# Mus musculus Nos1 (Nitric oxide synthase 1)

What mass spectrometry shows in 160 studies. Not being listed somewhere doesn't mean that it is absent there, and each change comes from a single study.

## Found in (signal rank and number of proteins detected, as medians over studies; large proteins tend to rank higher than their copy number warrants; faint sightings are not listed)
• thalamus; #790 of 8800 (1 study)
• hypothalamus; #1200 of 6000 (7 studies, 36 to 1800)
• primary neurons; #1600 of 9200 (1 study)
• embryonic cerebral cortex; #1400 of 6200 (2 studies, 1200 to 1500)
• cultured hippocampal neurons; #1200 of 4400 (1 study)
• midbrain; #1300 of 5100 (1 study)
• prefrontal cortex; #1400 of 5600 (4 studies, 630 to 2100)
• brain; #1600 of 5700 (36 studies, middle half 930 to 2100)
• hippocampus; #1500 of 4400 (32 studies, middle half 1100 to 1900)
• cerebellum; #1300 of 3600 (11 studies, middle half 1200 to 1500)
• cortical neurons; #1800 of 6000 (5 studies, 1300 to 4000)
• dentate gyrus; #1500 of 3800 (2 studies, 1100 to 1800)
• nucleus accumbens; #1800 of 5400 (1 study)
• mini-oocytes; #1900 of 6000 (1 study)
• cerebral cortex; #1800 of 5600 (12 studies, middle half 1000 to 2700)
• quadriceps muscle; #1600 of 4200 (2 studies, 1500 to 1700)
• striatum; #1900 of 5700 (7 studies, 840 to 2200)
• medial prefrontal cortex; #1400 of 2400 (1 study)
• ventral tegmental area; #1600 of 3200 (1 study)
• olfactory bulb; #1800 of 3600 (3 studies, 1600 to 2100)
• frontal cortex; #2200 of 5400 (2 studies, 2000 to 2400)
• heart left ventricle; #1600 of 2900 (1 study)
• triceps brachii muscle; #1400 of 2000 (1 study)
• hippocampal CA pyramidal cell layer; #1900 of 3800 (1 study)
• forebrain; #2700 of 7600 (1 study)
• dentate gyrus granule cell layer; #1900 of 3700 (1 study)
• gastrocnemius muscle; #2000 of 3800 (4 studies, 1600 to 2800)
• full-grown oocytes; #2100 of 4200 (1 study)
• tibialis anterior muscle; #1600 of 2400 (2 studies, 1300 to 1900)
• hippocampal neurons; #2800 of 7300 (2 studies, 1500 to 4100)
• skeletal muscle; #1900 of 3300 (9 studies, middle half 1300 to 2200)
• cortical neurons (Mus musculus with West Nile virus); #2400 of 4800 (1 study)
• cortex; #2200 of 4200 (1 study)
• large intestine; #3000 of 7300 (1 study)
• colon; #3200 of 8200 (4 studies, 2700 to 3600)
• MII oocytes; #2800 of 5200 (2 studies, 2300 to 3200)
• retina; #3400 of 7300 (1 study)
• diaphragm; #3300 of 6100 (1 study)
• late 1-cell embryo; #3100 of 5200 (2 studies, 2800 to 3400)
• soleus muscle; #3100 of 5100 (2 studies, 2900 to 3200)
• hippocampal graft (Homo sapiens with Mus musculus); #3900 of 7600 (1 study)
• stomach; #4300 of 7700 (3 studies, 3900 to 5100)

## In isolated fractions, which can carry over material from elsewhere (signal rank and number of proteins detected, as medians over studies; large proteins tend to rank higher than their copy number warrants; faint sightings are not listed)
• cerebral cortex, synaptoneurosomes; #420 of 8600 (1 study)
• brain, membranes; #760 of 4300 (2 studies, 620 to 900)
• cerebral cortex, synaptosomes; #1100 of 4800 (1 study)
• gastrocnemius muscle, soluble fraction; #1200 of 4300 (1 study)
• hippocampus, synaptosomes; #1600 of 6400 (2 studies, 790 to 2400)
• hippocampus, cytosol; #1700 of 7800 (1 study)
• pluripotent stem cells, chromatin; #1600 of 5600 (1 study)
• striatum, synaptosomes; #2200 of 7800 (1 study)

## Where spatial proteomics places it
• plasma membrane; cortical neurons

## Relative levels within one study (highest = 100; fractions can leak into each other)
• brain 100, liver 43, kidney 37
• cerebellum 100, hippocampus 41, cerebral cortex 33
• brain 100, liver 38, kidney 31
• brain 100, skeletal muscle 87, large intestine 68, small intestine 44, down to stomach 35
• dorsal spinal cord 100, dorsal root ganglion 18
• cerebellum 100, hippocampus 79, tectum 62, septum 62, down to frontal cortex 43

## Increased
• oocyte-like cells (mini-oocytes) induced in culture from mouse embryonic stem cells vs fully grown oocytes collected from ovaries of mice; 4F mini-oocytes (day 21) vs in vivo fully grown oocytes: 1.7× (n=3)
• oocyte-like cells (mini-oocytes) induced in culture from mouse embryonic stem cells vs fully grown oocytes collected from ovaries of mice; 8F mini-oocytes (day 21) vs in vivo fully grown oocytes: 1.6× (n=3)
• neocortex lysate of CD-1 mice; E15.5 vs E14: 6.6× (n=3)
• oocytes isolated from mouse ovaries; postnatal day 5 vs day 2: 3.4× (n=6)

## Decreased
• gastrocnemius muscle of adult male mice; muscle-specific Taz knockout vs wild type, both on high-fat diet with fish oil: 1.6× (n=4)
• intestinal epithelial cells isolated from the colon of mice; wild-type Citrobacter rodentium infection vs uninfected: 2.4× (n=2)
• oocytes isolated from mouse ovaries; postnatal day 10 vs day 5: 2.5× (n=6)

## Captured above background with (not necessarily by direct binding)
• anti-DDX41 or IgG immunoprecipitates from mouse retina; anti-DDX41 pull-down from wild-type vs IgG control pull-down: 3.3× (n=4)
• streptavidin pull-downs from sternocleidomastoid muscle of biotin-injected mice; neurofascin-155-TurboID proximity labelling vs no-TurboID control: quantified only in Nfasc-TurboID (n=2)

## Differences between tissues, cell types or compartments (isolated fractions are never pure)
• Mus musculus; isolated brain endothelial cells vs full brain tissue: 20× lower (n=4)
• Mus musculus synaptic membranes; cerebellum vs hippocampus, males: 4.6× higher (n=4)
• Mus musculus; cerebellum vs frontal cortex: 2.3× higher (n=8)
• Mus musculus; dorsal spinal cord vs dorsal root ganglia: 5.5× higher (n=6)
• Mus musculus; hippocampus vs cerebral cortex: 1.7× higher (n=16)
• Mus musculus; kidney vs brain: 2.8× lower (n=2)
• Mus musculus; kidney vs brain: 3.3× lower (n=2)
• Mus musculus; liver vs brain: 2.3× lower (n=2)
• Mus musculus; liver vs brain: 2.7× lower (n=2)

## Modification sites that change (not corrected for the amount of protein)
• S140 phosphorylation (Q9Z0J4): hippocampus of adult male C57BL/6N mice; pilocarpine-induced status epilepticus vs mock treatment, both 4 h after, diazepam given to both: 1.6× lower (n=4)
• S194 phosphorylation (Q9Z0J4): hippocampus of adult male C57BL/6N mice; pilocarpine-induced status epilepticus vs mock treatment, both 4 h after, diazepam given to both: 2.1× higher (n=4)
• S194 phosphorylation (Q9Z0J4): hippocampus of adult male C57BL/6N mice; pilocarpine-induced status epilepticus vs mock treatment, both 24 h after, diazepam given to both: 1.5× higher (n=4)
• S293 phosphorylation (Q9Z0J4): hippocampus of adult male C57BL/6N mice; pilocarpine-induced status epilepticus vs mock treatment, both 4 h after, diazepam given to both: 1.6× lower (n=4)
• S847 phosphorylation (Q9Z0J4): cortex of 4-6 week-old mice; TrkC D240A;D242A knock-in vs wild type: 1.4× higher (n=4)
• S858 phosphorylation (Q9Z0J4): hippocampus of adult male C57BL/6N mice; pilocarpine-induced status epilepticus vs mock treatment, both 4 h after, diazepam given to both: 1.8× higher (n=4)
• T128 phosphorylation (Q9Z0J4): hippocampus of adult male C57BL/6N mice; pilocarpine-induced status epilepticus vs mock treatment, both 24 h after, diazepam given to both: 1.3× lower (n=4)